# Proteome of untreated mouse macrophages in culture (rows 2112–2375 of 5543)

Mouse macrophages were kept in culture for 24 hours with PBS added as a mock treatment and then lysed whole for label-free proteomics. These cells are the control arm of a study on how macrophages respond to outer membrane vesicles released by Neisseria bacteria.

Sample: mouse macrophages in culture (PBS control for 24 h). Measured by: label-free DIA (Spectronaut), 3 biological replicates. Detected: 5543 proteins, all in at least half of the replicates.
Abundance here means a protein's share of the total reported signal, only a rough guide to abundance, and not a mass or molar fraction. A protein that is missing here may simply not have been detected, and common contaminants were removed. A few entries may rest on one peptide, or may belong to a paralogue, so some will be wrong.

rank,symbol,accession,name,abundance (ppm)
2112,Tradd,Q3U0V2,Tumor necrosis factor receptor type 1-associated DEATH domain protein,53
2113,Mms19,Q9D071,MMS19 nucleotide excision repair protein homolog,53
2114,Sephs2,P97364,"Selenide, water dikinase 2",53
2115,Pdlim1,O70400,PDZ and LIM domain protein 1,53
2116,Prmt5,Q8CIG8,Protein arginine N-methyltransferase 5,53
2117,Gpd1l,Q3ULJ0,Glycerol-3-phosphate dehydrogenase 1-like protein,53
2118,Pdk1,Q8BFP9,"[Pyruvate dehydrogenase (acetyl-transferring)] kinase isozyme 1, mitochondrial",53
2119,Lrch4,Q921G6,Leucine-rich repeat and calponin homology domain-containing protein 4,52
2120,Mrpl40,Q9Z2Q5,Large ribosomal subunit protein mL40,52
2121,Lcp2,Q60787,Lymphocyte cytosolic protein 2,52
2122,Syne3,Q4FZC9,Nesprin-3,52
2123,Mrps23,Q8VE22,Small ribosomal subunit protein mS23,52
2124,Pip4p1,Q3TWL2,"Type 1 phosphatidylinositol 4,5-bisphosphate 4-phosphatase",52
2125,Tsg101,Q61187,Tumor susceptibility gene 101 protein,52
2126,Rpl22l1,Q9D7S7,Ribosomal protein eL22-like 1,52
2127,Sart1,Q9Z315,U4/U6.U5 tri-snRNP-associated protein 1,52
2128,Dnajc8,Q6NZB0,DnaJ homolog subfamily C member 8,52
2129,Metap2,O08663,Methionine aminopeptidase 2,52
2130,Ppp5c,Q60676,Serine/threonine-protein phosphatase 5,52
2131,Ndufb8,Q9D6J5,"NADH dehydrogenase [ubiquinone] 1 beta subcomplex subunit 8, mitochondrial",52
2132,Hgs,Q99LI8,Hepatocyte growth factor-regulated tyrosine kinase substrate,52
2133,Kdm1a,Q6ZQ88,Lysine-specific histone demethylase 1A,52
2134,Hspbp1,Q99P31,Hsp70-binding protein 1,52
2135,Pxn,Q8VI36,Paxillin,52
2136,Pnn,O35691,Pinin,52
2137,Shc1,P98083,SHC-transforming protein 1,52
2138,Adk,P55264,Adenosine kinase,52
2139,Zc3h15,Q3TIV5,Zinc finger CCCH domain-containing protein 15,52
2140,Gtf2b,P62915,Transcription initiation factor IIB,52
2141,Mndal,D0QMC3,Myeloid cell nuclear differentiation antigen-like protein,52
2142,Vps45,P97390,Vacuolar protein sorting-associated protein 45,51
2143,Tmsb4x,P20065,Thymosin beta-4,51
2144,Oga,Q9EQQ9,Protein O-GlcNAcase,51
2145,Ranbp3,Q9CT10,Ran-binding protein 3,51
2146,Abraxas2,Q3TCJ1,BRISC complex subunit Abraxas 2,51
2147,Mical1,Q8VDP3,[F-actin]-monooxygenase MICAL1,51
2148,Kif2a,P28740,Kinesin-like protein KIF2A,51
2149,Abcc2,Q8VI47,ATP-binding cassette sub-family C member 2,51
2150,Retreg3,Q9CQV4,Reticulophagy regulator 3,51
2151,Cpb2,Q9JHH6,Carboxypeptidase B2,51
2152,Pi4ka,E9Q3L2,Phosphatidylinositol 4-kinase alpha,51
2153,Cul1,Q9WTX6,Cullin-1,51
2154,Ntpcr,Q9CQA9,Cancer-related nucleoside-triphosphatase homolog,51
2155,Zbtb8os,Q505B7,Protein archease,51
2156,Commd6,Q3V4B5,COMM domain-containing protein 6,51
2157,Lims1,Q99JW4,LIM and senescent cell antigen-like-containing domain protein 1,51
2158,Srp54,P14576,Signal recognition particle subunit SRP54,51
2159,Rufy3,Q9D394,Protein RUFY3,51
2160,Bnip2,O54940,BCL2/adenovirus E1B 19 kDa protein-interacting protein 2,51
2161,Tmem30a,Q8VEK0,Cell cycle control protein 50A,51
2162,Flot1,O08917,Flotillin-1,51
2163,Dhps,Q3TXU5,Deoxyhypusine synthase,51
2164,Tra2a,Q6PFR5,Transformer-2 protein homolog alpha,51
2165,Cbl,P22682,E3 ubiquitin-protein ligase CBL,51
2166,Vps52,Q8C754,Vacuolar protein sorting-associated protein 52 homolog,51
2167,Pura,P42669,Transcriptional activator protein Pur-alpha,51
2168,Copg2,Q9QXK3,Coatomer subunit gamma-2,51
2169,Setd3,Q91WC0,Actin-histidine N-methyltransferase,51
2170,Faf1,P54731,FAS-associated factor 1,51
2171,Paip1,Q8VE62,Polyadenylate-binding protein-interacting protein 1,51
2172,Klc4,Q9DBS5,Kinesin light chain 4,50
2173,Dnajb6,O54946,DnaJ homolog subfamily B member 6,50
2174,Wdr5,P61965,WD repeat-containing protein 5,50
2175,Nagpa,Q8BJ48,N-acetylglucosamine-1-phosphodiester alpha-N-acetylglucosaminidase,50
2176,Nup133,Q8R0G9,Nuclear pore complex protein Nup133,50
2177,Dnajc2,P54103,DnaJ homolog subfamily C member 2,50
2178,Ube2q1,Q7TSS2,Ubiquitin-conjugating enzyme E2 Q1,50
2179,Pdcd5,P56812,Programmed cell death protein 5,50
2180,Itsn1,Q9Z0R4,Intersectin-1,50
2181,Eif2a,Q8BJW6,Eukaryotic translation initiation factor 2A,50
2182,Scaf8,Q6DID3,SR-related and CTD-associated factor 8,50
2183,Denr,Q9CQJ6,Density-regulated protein,50
2184,Dera,Q91YP3,Deoxyribose-phosphate aldolase,50
2185,Mrpl13,Q9D1P0,Large ribosomal subunit protein uL13m,50
2186,Eef1e1,Q9D1M4,Eukaryotic translation elongation factor 1 epsilon-1,50
2187,Gigyf2,Q6Y7W8,GRB10-interacting GYF protein 2,50
2188,Gale,Q8R059,UDP-glucose 4-epimerase,50
2189,Larp4b,Q6A0A2,La-related protein 4B,50
2190,Snrpf,P62307,Small nuclear ribonucleoprotein F,50
2191,Gnl3,Q8CI11,Guanine nucleotide-binding protein-like 3,50
2192,Drap1,Q9D6N5,Dr1-associated corepressor,50
2193,Mrpl46,Q9EQI8,Large ribosomal subunit protein mL46,50
2194,Bzw2,Q91VK1,eIF5-mimic protein 1,50
2195,Rae1,Q8C570,mRNA export factor,50
2196,Ndufb3,Q9CQZ6,NADH dehydrogenase [ubiquinone] 1 beta subcomplex subunit 3,50
2197,Pgam5,Q8BX10,"Serine/threonine-protein phosphatase PGAM5, mitochondrial",50
2198,Nup43,P59235,Nucleoporin Nup43,50
2199,Pklr,P53657,Pyruvate kinase PKLR,50
2200,Polr2c,P97760,DNA-directed RNA polymerase II subunit RPB3,50
2201,Pkn2,Q8BWW9,Serine/threonine-protein kinase N2,50
2202,Wdr26,Q8C6G8,WD repeat-containing protein 26,50
2203,Washc5,Q8C2E7,WASH complex subunit 5,50
2204,Ascc3,E9PZJ8,Activating signal cointegrator 1 complex subunit 3,50
2205,Wdr77,Q99J09,Methylosome protein WDR77,50
2206,Cyp20a1,Q8BKE6,Cytochrome P450 20A1,50
2207,Fxr1,Q61584,RNA-binding protein FXR1,50
2208,Gtf2f1,Q3THK3,General transcription factor IIF subunit 1,50
2209,Arrb1,Q8BWG8,Beta-arrestin-1,50
2210,Atl2,Q6PA06,Atlastin-2,49
2211,Pds5b,Q4VA53,Sister chromatid cohesion protein PDS5 homolog B,49
2212,Agk,Q9ESW4,"Acylglycerol kinase, mitochondrial",49
2213,Senp3,Q9EP97,Sentrin-specific protease 3,49
2214,Sdhc,Q9CZB0,"Succinate dehydrogenase cytochrome b560 subunit, mitochondrial",49
2215,Lsm12,Q9D0R8,Protein LSM12,49
2216,Ubl4a,P21126,Ubiquitin-like protein 4A,49
2217,Exoc2,Q9D4H1,Exocyst complex component 2,49
2218,Smap1,Q91VZ6,Stromal membrane-associated protein 1,49
2219,Vps28,Q9D1C8,Vacuolar protein sorting-associated protein 28 homolog,49
2220,Dynll1,P63168,"Dynein light chain 1, cytoplasmic",49
2221,Uhrf1,Q8VDF2,E3 ubiquitin-protein ligase UHRF1,49
2222,Eci1,P42125,"Enoyl-CoA delta isomerase 1, mitochondrial",49
2223,Wdr12,Q9JJA4,Ribosome biogenesis protein WDR12,49
2224,Oplah,Q8K010,5-oxoprolinase,49
2225,Cops8,Q8VBV7,COP9 signalosome complex subunit 8,49
2226,Naa25,Q8BWZ3,"N-alpha-acetyltransferase 25, NatB auxiliary subunit",49
2227,Synj2bp,Q9D6K5,Synaptojanin-2-binding protein,49
2228,Lamc1,P02468,Laminin subunit gamma-1,49
2229,Get4,Q9D1H7,Golgi to ER traffic protein 4 homolog,49
2230,Ssu72,Q9CY97,RNA polymerase II subunit A C-terminal domain phosphatase SSU72,49
2231,Ncbp2,Q9CQ49,Nuclear cap-binding protein subunit 2,49
2232,Tbl1x,Q9QXE7,F-box-like/WD repeat-containing protein TBL1X,48
2233,Pqbp1,Q91VJ5,Polyglutamine-binding protein 1,48
2234,Pon2,Q62086,Serum paraoxonase/arylesterase 2,48
2235,Ppp4r2,Q0VGB7,Serine/threonine-protein phosphatase 4 regulatory subunit 2,48
2236,Trappc4,Q9ES56,Trafficking protein particle complex subunit 4,48
2237,Vps26c,O35075,Vacuolar protein sorting-associated protein 26C,48
2238,Tubg1,P83887,Tubulin gamma-1 chain,48
2239,Cgn,P59242,Cingulin,48
2240,Nipsnap1,O55125,Protein NipSnap homolog 1,48
2241,Rab11fip5,Q8R361,Rab11 family-interacting protein 5,48
2242,Bola1,Q9D8S9,BolA-like protein 1,48
2243,Crk,Q64010,Adapter molecule crk,48
2244,Daglb,Q91WC9,Diacylglycerol lipase-beta,48
2245,Gna11,P21278,Guanine nucleotide-binding protein subunit alpha-11,48
2246,Rab3gap2,Q8BMG7,Rab3 GTPase-activating protein non-catalytic subunit,48
2247,Upb1,Q8VC97,Beta-ureidopropionase,48
2248,Ppil1,Q9D0W5,Peptidyl-prolyl cis-trans isomerase-like 1,48
2249,Mgat1,P27808,"Alpha-1,3-mannosyl-glycoprotein 2-beta-N-acetylglucosaminyltransferase",48
2250,Mrpl18,Q9CQL5,Large ribosomal subunit protein uL18m,47
2251,Cux1,P70403,Protein CASP,47
2252,Uqcr10,Q8R1I1,Cytochrome b-c1 complex subunit 9,47
2253,Itpa,Q9D892,Inosine triphosphate pyrophosphatase,47
2254,Msra,Q9D6Y7,Mitochondrial peptide methionine sulfoxide reductase,47
2255,Lpcat2,Q8BYI6,Lysophosphatidylcholine acyltransferase 2,47
2256,Ppp1r21,Q3TDD9,Protein phosphatase 1 regulatory subunit 21,47
2257,Map4k5,Q8BPM2,Mitogen-activated protein kinase kinase kinase kinase 5,47
2258,Gga1,Q8R0H9,ADP-ribosylation factor-binding protein GGA1,47
2259,Yif1b,Q9CX30,Protein YIF1B,47
2260,Rhot1,Q8BG51,Mitochondrial Rho GTPase 1,47
2261,Hmbs,P22907,Porphobilinogen deaminase,47
2262,Bsg,P18572,Basigin,47
2263,Htatsf1,Q8BGC0,17S U2 SnRNP complex component HTATSF1,47
2264,Mcmbp,Q8R3C0,Mini-chromosome maintenance complex-binding protein,47
2265,Fam98a,Q3TJZ6,Protein FAM98A,47
2266,Ociad1,Q9CRD0,OCIA domain-containing protein 1,47
2267,Slc44a2,Q8BY89,Choline transporter-like protein 2,46
2268,Nhp2,Q9CRB2,H/ACA ribonucleoprotein complex subunit 2,46
2269,Exoc5,Q3TPX4,Exocyst complex component 5,46
2270,Iah1,Q9DB29,Isoamyl acetate-hydrolyzing esterase 1 homolog,46
2271,Slc12a4,Q9JIS8,Solute carrier family 12 member 4,46
2272,Hic2,Q9JLZ6,Hypermethylated in cancer 2 protein,46
2273,Ilkap,Q8R0F6,Integrin-linked kinase-associated serine/threonine phosphatase 2C,46
2274,Cyb5b,Q9CQX2,Cytochrome b5 type B,46
2275,Cpd,O89001,Carboxypeptidase D,46
2276,Frmd8,Q3UFK8,FERM domain-containing protein 8,46
2277,Ccdc124,Q9D8X2,Coiled-coil domain-containing protein 124,46
2278,Sepsecs,Q6P6M7,O-phosphoseryl-tRNA(Sec) selenium transferase,46
2279,Irf2bpl,Q8K3X4,Probable E3 ubiquitin-protein ligase IRF2BPL,46
2280,Znf326,O88291,DBIRD complex subunit ZNF326,46
2281,C3,P01027,Complement C3,46
2282,Pigk,Q9CXY9,GPI-anchor transamidase,46
2283,Zw10,O54692,Centromere/kinetochore protein zw10 homolog,46
2284,Tsfm,Q9CZR8,"Elongation factor Ts, mitochondrial",46
2285,P10404,P10404,MLV-related proviral Env polyprotein,46
2286,Nckap1l,Q8K1X4,Nck-associated protein 1-like,46
2287,Slc44a1,Q6X893,Choline transporter-like protein 1,46
2288,Akap8,Q9DBR0,A-kinase anchor protein 8,46
2289,Adam17,Q9Z0F8,Disintegrin and metalloproteinase domain-containing protein 17,46
2290,Trappc5,Q9CQA1,Trafficking protein particle complex subunit 5,46
2291,Adprs,Q8CG72,ADP-ribosylhydrolase ARH3,46
2292,Psmb5,O55234,Proteasome subunit beta type-5,46
2293,Tut4,B2RX14,Terminal uridylyltransferase 4,46
2294,Chkb,O55229,Choline/ethanolamine kinase,46
2295,Septin8,Q8CHH9,Septin-8,46
2296,Grsf1,Q8C5Q4,G-rich sequence factor 1,46
2297,Scly,Q9JLI6,Selenocysteine lyase,46
2298,Psmg1,Q9JK23,Proteasome assembly chaperone 1,46
2299,Pald1,P70261,Paladin,45
2300,Rela,Q04207,Transcription factor p65,45
2301,Vrk2,Q8BN21,Serine/threonine-protein kinase VRK2,45
2302,Gmds,Q8K0C9,"GDP-mannose 4,6 dehydratase",45
2303,Nek7,Q9ES74,Serine/threonine-protein kinase Nek7,45
2304,Ppp2r5c,Q60996,Serine/threonine-protein phosphatase 2A 56 kDa regulatory subunit gamma isoform,45
2305,Uba6,Q8C7R4,Ubiquitin-like modifier-activating enzyme 6,45
2306,Nup160,Q9Z0W3,Nuclear pore complex protein Nup160,45
2307,Itpr3,P70227,"Inositol 1,4,5-trisphosphate-gated calcium channel ITPR3",45
2308,Pafah1b3,Q61205,Platelet-activating factor acetylhydrolase IB subunit alpha1,45
2309,Zeb2,Q9R0G7,Zinc finger E-box-binding homeobox 2,45
2310,Shtn1,Q8K2Q9,Shootin-1,45
2311,Wdr37,Q8CBE3,WD repeat-containing protein 37,45
2312,Bcap31,Q61335,B-cell receptor-associated protein 31,45
2313,Nelfb,Q8C4Y3,Negative elongation factor B,45
2314,Pcnp,Q6P8I4,PEST proteolytic signal-containing nuclear protein,45
2315,Pik3r4,Q8VD65,Phosphoinositide 3-kinase regulatory subunit 4,45
2316,Scamp4,Q9JKV5,Secretory carrier-associated membrane protein 4,45
2317,Kif1c,O35071,Kinesin-like protein KIF1C,45
2318,Nup188,Q6ZQH8,Nucleoporin NUP188,45
2319,Clcn7,O70496,H(+)/Cl(-) exchange transporter 7,45
2320,Rab12,P35283,Ras-related protein Rab-12,45
2321,Atg5,Q99J83,Autophagy protein 5,45
2322,Cpt2,P52825,"Carnitine O-palmitoyltransferase 2, mitochondrial",45
2323,Pgp,Q8CHP8,Glycerol-3-phosphate phosphatase,45
2324,Gnpda1,O88958,Glucosamine-6-phosphate deaminase 1,45
2325,Ilvbl,Q8BU33,2-hydroxyacyl-CoA lyase 2,44
2326,Atad1,Q9D5T0,Outer mitochondrial transmembrane helix translocase,44
2327,Usp8,Q80U87,Ubiquitin carboxyl-terminal hydrolase 8,44
2328,Chordc1,Q9D1P4,Cysteine and histidine-rich domain-containing protein 1,44
2329,Pdcd11,Q6NS46,Protein RRP5 homolog,44
2330,Mrpl55,Q9CZ83,Large ribosomal subunit protein mL55,44
2331,Rock2,P70336,Rho-associated protein kinase 2,44
2332,Slc12a9,Q99MR3,Solute carrier family 12 member 9,44
2333,Nudcd2,Q9CQ48,NudC domain-containing protein 2,44
2334,Sf3a2,Q62203,Splicing factor 3A subunit 2,44
2335,Stx6,Q9JKK1,Syntaxin-6,44
2336,Tmem256,Q5F285,Transmembrane protein 256,44
2337,Csnk2a2,O54833,Casein kinase II subunit alpha',44
2338,Ormdl2,Q9CQZ0,ORM1-like protein 2,44
2339,Zwint,Q9CQU5,Outer kinetochore KNL1 complex subunit ZWINT,44
2340,Rbm22,Q8BHS3,Pre-mRNA-splicing factor RBM22,44
2341,Dctn4,Q8CBY8,Dynactin subunit 4,44
2342,Wdr11,Q8K1X1,WD repeat-containing protein 11,44
2343,Mark3,Q03141,MAP/microtubule affinity-regulating kinase 3,44
2344,Cfdp1,O88271,Craniofacial development protein 1,44
2345,Tbrg4,Q91YM4,FAST kinase domain-containing protein 4,44
2346,Eral1,Q9CZU4,"GTPase Era, mitochondrial",44
2347,Tnpo3,Q6P2B1,Transportin-3,44
2348,Bag1,Q60739,BAG family molecular chaperone regulator 1,44
2349,Pde12,Q3TIU4,"2',5'-phosphodiesterase 12",44
2350,Fxr2,Q9WVR4,RNA-binding protein FXR2,43
2351,Kiaa1671,Q8BRV5,Uncharacterized protein KIAA1671,43
2352,Tmem120a,Q8C1E7,Transmembrane protein 120A,43
2353,Pir,Q9D711,Pirin,43
2354,Gosr1,O88630,Golgi SNAP receptor complex member 1,43
2355,Mrpl43,Q99N89,Large ribosomal subunit protein mL43,43
2356,Arhgap25,Q8BYW1,Rho GTPase-activating protein 25,43
2357,Eppk1,Q8R0W0,Epiplakin,43
2358,Iws1,Q8C1D8,Protein IWS1 homolog,43
2359,Mtss1,Q8R1S4,Protein MTSS 1,43
2360,Wdr81,Q5ND34,WD repeat-containing protein 81,43
2361,Yrdc,Q3U5F4,Threonylcarbamoyl-AMP synthase,43
2362,Fmnl2,A2APV2,Formin-like protein 2,43
2363,Ptpn23,Q6PB44,Tyrosine-protein phosphatase non-receptor type 23,43
2364,Rhoc,Q62159,Rho-related GTP-binding protein RhoC,43
2365,Bpnt2,Q80V26,"Golgi-resident adenosine 3',5'-bisphosphate 3'-phosphatase",43
2366,Fdft1,P53798,Squalene synthase,43
2367,Slc25a20,Q9Z2Z6,Mitochondrial carnitine/acylcarnitine carrier protein,43
2368,Mrpl49,Q9CQ40,Large ribosomal subunit protein mL49,43
2369,Yme1l1,O88967,ATP-dependent zinc metalloprotease YME1L1,43
2370,Creb1,Q01147,Cyclic AMP-responsive element-binding protein 1,43
2371,Rbm10,Q99KG3,RNA-binding protein 10,43
2372,Sdc1,P18828,Syndecan-1,43
2373,Morc3,F7BJB9,MORC family CW-type zinc finger protein 3,43
2374,Creld1,Q91XD7,Protein disulfide isomerase Creld1,43
2375,Mvd,Q99JF5,Diphosphomevalonate decarboxylase,43